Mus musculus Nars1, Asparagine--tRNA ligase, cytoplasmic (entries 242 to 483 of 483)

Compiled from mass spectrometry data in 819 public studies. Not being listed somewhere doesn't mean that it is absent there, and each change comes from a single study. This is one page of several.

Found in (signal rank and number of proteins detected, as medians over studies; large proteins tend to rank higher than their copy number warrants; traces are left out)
- lung; rank 1100 of 5700 (19 studies, middle half 770 to 1300)
- extensor digitorum longus muscle; rank 860 of 3400 (2 studies, 670 to 1100)
- forebrain; rank 1000 of 4700 (2 studies)
- germinal vesicle oocytes; rank 940 of 3800 (2 studies, 930 to 950)
- bone marrow-derived macrophages (Mus musculus with Mycobacterium avium); rank 720 of 2100 (1 study)
- brainstem; rank 900 of 3300 (1 study)
- KP-1 cells; rank 950 of 3600 (1 study)
- saliva; rank 830 of 2700 (1 study)
- kidney tubules; rank 1200 of 6100 (2 studies, 1200 to 1300)
- LSK hematopoietic stem and progenitor cells; rank 620 of 1500 (1 study)
- visceral adipose tissue; rank 1300 of 6300 (2 studies, 1000 to 1500)
- B cells; rank 1200 of 6000 (3 studies, 1100 to 1700)
- 8-cell embryo; rank 700 of 1900 (4 studies, 490 to 920)
- 4-cell embryo; rank 670 of 1700 (4 studies, 440 to 960)
- lung neutrophils; rank 1000 of 4000 (2 studies, 560 to 1500)
- 2-cell embryo; rank 700 of 1800 (2 studies, 660 to 750)
- caudate putamen; rank 630 of 1500 (1 study)
- subcutaneous white adipose tissue; rank 1300 of 6100 (3 studies, 860 to 1400)
- skin; rank 850 of 2600 (4 studies, 800 to 1500)
- 1-cell embryo; rank 750 of 2000 (2 studies, 660 to 840)
- cortical cultures (Mus musculus with Human alphaherpesvirus 1); rank 1100 of 4100 (1 study)
- soleus muscle; rank 1100 of 4200 (7 studies, 610 to 1400)
- spinal cord; rank 960 of 3300 (5 studies, 540 to 1200)
- gonadal adipose tissue; rank 1400 of 6400 (1 study)
- tibialis anterior muscle; rank 750 of 2000 (3 studies, 550 to 790)
- monocytic MDSCs; rank 730 of 1900 (1 study)
- epididymal white adipose tissue; rank 1200 of 4800 (3 studies, 680 to 1500)
- bone marrow-derived dendritic cells (Mus musculus with Murine coronavirus); rank 890 of 2600 (1 study)
- hippocampal CA pyramidal cell layer; rank 1100 of 3800 (1 study)
- flexor digitorum brevis muscle; rank 720 of 1700 (1 study)
- quadriceps muscle; rank 990 of 3100 (3 studies, 480 to 1200)
- cortical cultures; rank 920 of 2700 (2 studies, 680 to 1200)
- Hoxb8-derived neutrophils; rank 1100 of 3900 (1 study)
- induced regulatory T cells; rank 1100 of 3800 (1 study)
- brown adipose tissue; rank 1200 of 4500 (10 studies, middle half 1100 to 1300)
- marginal zone B cells; rank 1300 of 4900 (1 study)
- splenic marginal zone B cells; rank 1300 of 4900 (1 study)
- dentate gyrus; rank 1100 of 3800 (2 studies, 1000 to 1200)
- morula; rank 910 of 2400 (4 studies, 770 to 1700)
- splenic CD4+ T cells; rank 760 of 1700 (1 study)
- nucleus accumbens; rank 800 of 1900 (3 studies, 640 to 820)
- left ventricle; rank 1300 of 4600 (5 studies, 1200 to 1500)
- tendon; rank 910 of 2300 (1 study)
- tail tendon; rank 920 of 2300 (1 study)
- cortical projection neurons; rank 740 of 1400 (1 study)
- forepaw; rank 1100 of 3500 (1 study)
- metaphase II oocytes; rank 800 of 1600 (1 study)
- lung tumor-derived cells; rank 840 of 1800 (1 study)
- blood plasma; rank 980 of 2400 (1 study)
- cardiomyocytes; rank 1300 of 3900 (2 studies, 1000 to 1500)
- medial prefrontal cortex; rank 990 of 2400 (1 study)
- liver endothelial cells; rank 1300 of 4100 (1 study)
- right ventricle; rank 1400 of 4600 (3 studies, 1300 to 1700)
- aortic root; rank 1000 of 2400 (1 study)
- liver-recruited macrophages; rank 1400 of 4600 (1 study)
- dentate gyrus granule cell layer; rank 1300 of 3700 (1 study)
- hippocampal slice culture; rank 890 of 1800 (1 study)
- back skin; rank 1300 of 3600 (1 study)
- cerebrospinal fluid; rank 1100 of 2800 (1 study)
- suprachiasmatic nucleus; rank 840 of 1500 (1 study)
- Y1 cells; rank 1300 of 3400 (1 study)
- glomerulus; rank 1500 of 4200 (5 studies, 1100 to 2500)
- colon crypt stem cells; rank 910 of 1600 (1 study)
- renal proximal tubule cells; rank 1000 of 2000 (1 study)
- brain endothelial cells; rank 1600 of 4300 (5 studies, 1200 to 1900)
- trachea; rank 850 of 1300 (1 study)
- cortical GFP-negative cells; rank 1500 of 3900 (2 studies, 920 to 2100)
- heart; rank 1600 of 4200 (28 studies, middle half 1300 to 1700)
- colon absorptive progenitor cells; rank 990 of 1600 (1 study)
- glomerular endothelial cells; rank 1600 of 4000 (1 study)
- heart left ventricle; rank 1500 of 3500 (4 studies, 1100 to 1700)
- motor cortex; rank 1200 of 2100 (1 study)
- kidney cortex; rank 1000 of 1700 (1 study)
- kidney (Mus musculus with Mouse kidney parvovirus); rank 1200 of 2100 (1 study)
- heart infarct border zone; rank 1400 of 2900 (1 study)
- dorsal root ganglion macrophages; rank 1100 of 1900 (1 study)
- abscess interface (Mus musculus with Staphylococcus aureus); rank 1200 of 2200 (1 study)
- colonic mucus; rank 1000 of 1500 (1 study)
- back skin dermis; rank 1200 of 1900 (1 study)
- circle of Willis; rank 1800 of 4000 (1 study)
- ear dermis; rank 1200 of 2000 (1 study)
- aorta; rank 1900 of 4400 (3 studies, 1200 to 1900)
- intestinal crypts; rank 1800 of 3800 (2 studies, 1300 to 2200)
- superior mesenteric artery; rank 1400 of 2400 (1 study)
- mesangial cells; rank 1700 of 3500 (1 study)
- Purkinje cells; rank 1600 of 2600 (1 study)
- hippocampal graft (Homo sapiens with Mus musculus); rank 3100 of 7600 (1 study)
- mammary xenograft tumor (Homo sapiens with Mus musculus); rank 4400 of 8100 (1 study)

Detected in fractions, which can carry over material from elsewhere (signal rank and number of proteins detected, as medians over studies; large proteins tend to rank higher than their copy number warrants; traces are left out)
- embryonic stem cells, cytosol; rank 130 of 3300 (1 study)
- embryonic fibroblasts, cytoplasm; rank 140 of 2000 (1 study)
- RAW264.7 osteoclast-like cells, extracellular vesicles; rank 80 of 610 (1 study)
- blood plasma, extracellular vesicles; rank 130 of 1500 (1 study)
- MH-S cells, extracellular vesicles; rank 240 of 4300 (1 study)
- bone marrow, cytoplasm; rank 320 of 7300 (1 study)
- primary myoblasts, cytoplasm; rank 250 of 3800 (1 study)
- cortical neuron neurites, neurites; rank 280 of 4500 (1 study)
- C2C12 cells, cytoplasm; rank 360 of 6900 (1 study)
- cortical neurons, membranes; rank 220 of 1900 (1 study)
- hippocampus, cytosol; rank 450 of 7800 (1 study)
- hepatic stellate cells, cytosol; rank 290 of 3100 (1 study)
- fibroblasts, culture medium; rank 230 of 1900 (2 studies, 140 to 310)
- cerebral cortex, cytosol; rank 480 of 8200 (1 study)
- dermal microvascular endothelial cells, extracellular vesicles; rank 310 of 3300 (1 study)
- cortical neuron soma, soma; rank 450 of 5800 (1 study)
- embryonic stem cells, nucleus; rank 390 of 4200 (1 study)
- skeletal muscle, cytosol; rank 250 of 1500 (1 study)
- pancreatic cancer cells, culture medium; rank 350 of 2800 (1 study)
- embryonic fibroblasts, membranes; rank 410 of 3700 (1 study)
- epiblast stem cells, chromatin; rank 440 of 4000 (1 study)
- TKE2 cells, extracellular vesicles; rank 240 of 1200 (1 study)
- liver, cytoplasm; rank 590 of 6600 (1 study)
- liver, post-nuclear supernatant; rank 470 of 3800 (1 study)
- Renca cells, extracellular vesicles; rank 240 of 840 (1 study)
- reprogrammed hepatocytes, culture medium; rank 350 of 1700 (1 study)
- small intestinal epithelial cells, cytosol; rank 600 of 4900 (1 study)
- skeletal muscle, soluble fraction; rank 480 of 3100 (1 study)
- SCLC cells, extracellular vesicles; rank 420 of 2300 (1 study)
- gastrocnemius muscle, soluble fraction; rank 590 of 4300 (1 study)
- cerebral cortex, synaptoneurosomes; rank 850 of 8600 (1 study)
- E0771 LM2 cells, plasma membrane; rank 530 of 3300 (1 study)
- retina photoreceptor segments, photoreceptor segments; rank 510 of 3000 (1 study)
- cancer-associated fibroblasts, culture medium; rank 560 of 3400 (1 study)
- stem cells, chromatin; rank 630 of 4300 (1 study)
- 4T1 cells, extracellular vesicles; rank 320 of 1100 (1 study)
- iKras PDAC cells, RNA-bound proteins (OOPS interface); rank 460 of 2200 (1 study)
- T-cell blasts, exosomes; rank 590 of 3500 (1 study)
- hepatocytes, culture medium; rank 380 of 1400 (1 study)
- retina outer nuclear layer, outer nuclear layer; rank 580 of 3200 (1 study)
- bone marrow neutrophils, neutrophil extracellular traps; rank 720 of 4600 (1 study)
- cerebral cortex, synaptosomes; rank 860 of 6400 (2 studies, 730 to 980)
- mesothelial cells, cytosol; rank 700 of 4200 (1 study)
- spinal cord, insoluble fraction; rank 670 of 3800 (1 study)
- 9091 pancreatic cancer cells, culture medium; rank 600 of 2700 (1 study)
- brain endothelial cells, extracellular vesicles; rank 810 of 4900 (1 study)
- 8661 pancreatic cancer cells, culture medium; rank 600 of 2600 (1 study)
- frontal cortex, synaptosomes; rank 670 of 3000 (1 study)
- primary hepatocytes, culture medium; rank 680 of 2900 (1 study)
- T-cell blasts, T-cell immunological synaptosomes; rank 740 of 3300 (1 study)
- bone marrow, membranes; rank 1200 of 8500 (1 study)
- J774 macrophages, light membranes; rank 720 of 3100 (1 study)
- brain, synaptoneurosomes; rank 860 of 4300 (1 study)
- heart left ventricle, soluble fraction; rank 830 of 3800 (1 study)
- striatum, synaptosomes; rank 1200 of 7800 (1 study)
- hepatic stellate cells, membranes; rank 880 of 3900 (1 study)
- astrocytes, culture medium; rank 820 of 3400 (1 study)
- retina, membranes; rank 910 of 4200 (1 study)
- hippocampus, synaptosomes; rank 1000 of 5000 (3 studies, 690 to 1100)
- iKras PDAC cells, OOPS organic phase; rank 730 of 2600 (1 study)
- RAW264.7 cells, phagosomes; rank 780 of 2800 (1 study)
- striatum synaptosomes, synaptosomes; rank 750 of 2500 (1 study)
- embryonic stem cells, chromatin; rank 1100 of 5700 (2 studies, 1000 to 1300)
- inferior colliculus, synaptosome-enriched P2 fraction; rank 1000 of 4700 (1 study)
- brain and spinal cord, myelin; rank 1000 of 4400 (1 study)
- bone marrow neutrophils, neutrophil extracellular traps (Mus musculus with SFTS virus); rank 1000 of 4200 (1 study)
- liver, nuclear extract; rank 1300 of 6500 (1 study)
- synaptosomes; rank 900 of 3000 (1 study)
- early differentiated embryonic stem cells, chromatin; rank 1100 of 4200 (1 study)
- brown adipose tissue, mitochondria; rank 1100 of 4300 (1 study)
- gonadal white adipocytes, culture medium; rank 1400 of 6900 (1 study)
- lung, nuclear extract; rank 1700 of 7400 (1 study)
- small intestinal epithelial cells, membranes; rank 1700 of 6400 (1 study)

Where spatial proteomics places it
- cytosol; E14TG2a cells, RAW264.7 cells

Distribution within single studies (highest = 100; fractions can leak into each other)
- liver 100, brain 79, kidney 55
- thymus 100, spleen 99, lung 39, kidney 20
- cultured microglia 100, BV-2 cells 94, microglia 41
- small intestine 100, bone marrow 75, spleen 60, brain 54, down to heart 19
- fractions of neural stem cells: cytosol 100, whole 52, nucleus 17
- fractions of 4T1 cells: large extracellular vesicles 100, small extracellular vesicles 58, 2800 g pellet 52, blebbisomes 38, down to motile vesicles 11

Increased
- aorta arch of adult male Ldlr-/- mice; high-fat diet vs normal chow diet: 1.7x (n=5)
- primary B cells from mouse lymph nodes, activated in culture; LPS + IL-4 stimulation vs naive: 3.6x (n=3)
- primary B cells from mouse lymph nodes; activated vs naive: 3.6x (n=3)
- CD19+ B cells sorted from lymph nodes of adult C57BL/6 mice; LPS and IL-4 (24 h) vs naive: 2.9x (n=3)
- splenic CD23+ B cells from mice, purified and stimulated in vitro; TLR9 ligand added vs none, in wild-type B cells stimulated with anti-IgM and anti-CD40: 2x (n=4)
- splenic CD23+ B cells from mice, purified and stimulated in vitro; TLR9 ligand added vs none, in Rock1 knockout B cells stimulated with anti-IgM and anti-CD40: 1.9x (n=4)
- B cells purified from lymph nodes of adult C57BL/6 mice; anti-CD40 (40 h) vs naive: 1.8x (n=3)
- B cells purified from lymph nodes of adult C57BL/6 mice; anti-CD40 + IL-4 (40 h) vs naive: 2x (n=3)
- B cells purified from lymph nodes of adult C57BL/6 mice; anti-IgM (40 h) vs naive: 2.6x (n=3)
- B cells purified from lymph nodes of adult C57BL/6 mice; anti-IgM + anti-CD40 (40 h) vs naive: 2.9x (n=3); this study has 2 more such comparisons
- blastocysts from C57BL/6J female x PWK/PhJ male mice, cultured in vitro from 8-cell embryos vs full-grown oocytes of C57BL/6J female mice; blastocyst vs full-grown oocyte: 2.7x (n=2)
- single pre-implantation mouse embryos; FOXO inhibitor vs none, both under mTOR inhibitor for 5 days: 1.6x (n=4)
- mouse C2C12 myoblast cells; Psme3 siRNA vs control luciferase siRNA: 2x (n=2)
- naive CD4 T cells sorted from lymph nodes of mice; 24 h anti-CD3/CD28 activation vs resting, wild type: 3x (n=3)
- CD8+ T cells from wild-type mice; CD3/CD28 stimulation for 48 h vs not stimulated, Foxk1 knockout: 2.4x (n=4)
- mouse embryonic stem cells (E14TG2a) differentiated towards epiblast-like cells; 72 h of epiblast-like cell induction vs untreated: 1.5x (n=4)
- epididymal visceral white adipose tissue of mice; 4 weeks high-fat diet then 4 weeks chow vs 8 weeks regular chow: 1.6x (n=5)
- mouse EPP2 pancreatic cancer cells with doxycycline-induced Cas9; Elp3 knockout vs control, both DMSO: 1.6x (n=5)
- mouse EPP2 pancreatic cancer cells with doxycycline-induced Cas9; Ctu1 knockout vs control, both with 50 nM rapamycin: 2x (n=5)
- mouse EPP2 pancreatic cancer cells with doxycycline-induced Cas9; Elp3 knockout vs control, both with 50 nM rapamycin: 1.8x (n=5)
- gastrocnemius muscle of adult male mice; muscle-specific Taz knockout vs wild type, both on high-fat control diet: 1.6x (n=5)
- gastrocnemius muscle of adult male mice; muscle-specific Taz knockout vs wild type, both on high-fat diet with fish oil: 1.5x (n=4)
- heart tissue of mice; heterozygous Chchd10 mutant knock-in vs wild type: 3.3x (n=4)
- heart of young mice; cardiac-specific Cox10 knockout vs wild type: 2.6x (n=5)
- heart tissue of mice; Barth syndrome model vs wild type, both given solvent: 16x (n=3)
- NP-40 soluble fraction of left ventricles of 14-17 week old mice; Rbm20 P635L knock-in vs wild type: 1.3x (n=6)
- NP-40 soluble fraction of left ventricles of 14-17 week old mice; Rbm20 R636Q knock-in vs wild type: 1.5x (n=6)
- Slc33a1 knockout KPK mouse lung cancer cells; Slc33a1 knockout with empty vector vs Slc33a1 cDNA add-back: 1.9x (n=3)
- lung tissue of mice; bleomycin vs saline, in Vcan heterozygous mice: 2.3x (n=3)
- naive CD4+ T cells purified from spleens of mice; 24 h activation with anti-CD3/CD28 vs resting, young mice: 2.1x (n=3)
- mouse NIH-3T3 fibroblasts; valinomycin vs vehicle: 1.8x (n=3)
- pancreas of C57BL/6J mice; high-fat diet vs low-fat diet: 2.9x (n=12)
- primary hepatocytes isolated from liver of adult male C57BL/6NTac mice and 2D-cultured vs liver of adult male C57BL/6NTac mice; 24 h 2D culture of primary hepatocytes vs whole liver: 1.8x (n=8)
- tears of adult female mice; corneal abrasion (18 h) vs basal, in Pax6+/+ mice: 1.6x (n=5)

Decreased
- primary B cells from mouse lymph nodes, activated in culture; rapamycin vs no rapamycin, both with anti-IgM + anti-CD40 + IL-4: 1.7x (n=3)
- single pre-implantation mouse embryos; mTOR inhibitor (5 days) vs normal E4.5: 2.6x (n=4)
- brain of mice; aged vs postnatal day 25: 2.9x (n=3)
- C2C12 mouse myoblast cells; Zbed6 knockout vs wild type: 1.6x
- cochleae of male BALB/c mice vs cochleae of adult male BALB/c mice; neonatal vs normal-hearing adult: 1.9x (n=3)
- EpCAM+ colonic epithelial cells sorted from distal colon of C57BL/6 mice; CRM12 C. rodentium-attached cells (6 dpi) vs uninfected: 1.3x (n=3)
- mouse embryonic fibroblasts and early iPSC colonies during reprogramming with Yamanaka factors; CYLD-deficient vs wild-type, day 3 of reprogramming: 2x (n=3)
- mouse embryonic fibroblasts and early iPSC colonies during reprogramming with Yamanaka factors; CYLD-deficient vs wild-type, day 4 of reprogramming: 2x (n=3)
- mouse E14 embryonic stem cells; mTOR inhibitor (24 h) vs untreated: 1.5x (n=3)
- mouse E14 embryonic stem cells; mTOR inhibitor (48 h) vs untreated: 1.6x (n=3)
- epiblast-like cells differentiated for 48 h from mouse J1 embryonic stem cells vs naive mouse J1 embryonic stem cells cultured in 2i/LIF; epiblast-like cells (48 h differentiation) vs naive embryonic stem cells, both wild type: 1.6x (n=3)
- mouse embryonic stem cell-derived gastruloids; 48 h vs 0 h: 1.7x (n=3)
- mouse embryonic stem cell-derived gastruloids; 72 h vs 0 h: 1.5x (n=3)
- mouse embryonic stem cell-derived gastruloids; 96 h vs 0 h: 1.8x (n=3)
- mouse embryonic stem cell-derived gastruloids; 120 h vs 0 h: 1.9x (n=3)
- quiescent primary lung fibroblasts from mice, grown to confluence in culture; 450 mOsm/l medium vs 350 mOsm/l control, both at 37 °C: 1.3x (n=2)

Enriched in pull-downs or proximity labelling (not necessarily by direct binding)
- streptavidin pull-downs of biotinylated proteins from BV-2 mouse microglia expressing TurboID alone vs streptavidin pull-downs of biotinylated proteins from untransduced BV-2 mouse microglia; TurboID-expressing cells vs untransduced cells, both with biotin and PBS: 9.6x (n=3)
- chromatin immunoprecipitates from formaldehyde-crosslinked lung of C57BL/6N mice; BMAL1 pull-down vs IgG control, ZT7: 5.2x (n=3)
- chromatin immunoprecipitates from formaldehyde-crosslinked lung of C57BL/6N mice; CLOCK pull-down vs IgG control, ZT7: 5.3x (n=3)
- sciatic nerve axoplasm of mice, pulled down with biotinylated RNA; B2 SINE 5' fragment RNA pull-down vs biotin-only pull-down: 3.1x (n=3)
- streptavidin pull-downs from striatum of adult mice with APEX2 expressed in dopaminergic neurons; APEX2 labeling vs APEX2-negative control: 8x (n=4)
- streptavidin pull-downs from ventral midbrain of adult mice with APEX2 expressed in dopaminergic neurons; APEX2 labeling vs APEX2-negative control: 5.6x (n=4)

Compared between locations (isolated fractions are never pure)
- extracellular vesicles from mouse 4T1 breast cancer cells; MoVes vs small EVs: 4.8x lower (n=3)
- extracellular vesicles from mouse 4T1 breast cancer cells; MoVes vs large EVs: 11x lower (n=3)
- Mus musculus; brain capillary fraction vs whole brain lysate: 4.8x lower (n=4)
- Mus musculus; isolated brain endothelial cells vs full brain tissue: 2.1x lower (n=4)
- Mus musculus; kidney vs brain: 1.5x lower (n=2)
- Mus musculus; kidney vs brain: 1.4x lower (n=2)
- Mus musculus nuclear extract; kidney vs liver, ZT4: 2.4x lower (n=3)
- Mus musculus; lung vs kidney: 1.6x higher (n=3)
- Mus musculus nuclear extract; lung vs liver, ZT10: 2.7x lower (n=3)
- mouse neural stem cells; nucleus vs whole cell input: 3.1x lower (n=4)
- mouse neural stem cells; nucleus vs cytosol: 6.2x lower (n=4)
- Mus musculus; epithelial cell-enriched fraction vs whole jejunum tissue: 1.6x lower (n=9)
- Mus musculus T-cell blasts; TIS vs parental cell lysate: 2.3x lower (n=3)
- Mus musculus T-cell blasts; exosomes vs parental cell lysate: 5.4x lower (n=3)
- Mus musculus T-cell blasts; TIS vs parental cell lysate: 2.9x lower (n=3)
- Mus musculus T-cell blasts; exosomes vs parental cell lysate: 2x lower (n=3)

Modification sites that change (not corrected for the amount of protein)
- S90 phosphorylation (Q8BP47): cultured hippocampal neurons from mouse embryos (DIV21); high KCl (56 mM, 5 min) vs low KCl (5.6 mM, 5 min): 2.1x higher (n=4)
- S90 phosphorylation (Q8BP47): hippocampus of adult male C57BL/6N mice; pilocarpine-induced status epilepticus vs mock treatment, both 4 h after, diazepam given to both: 2.3x higher (n=4)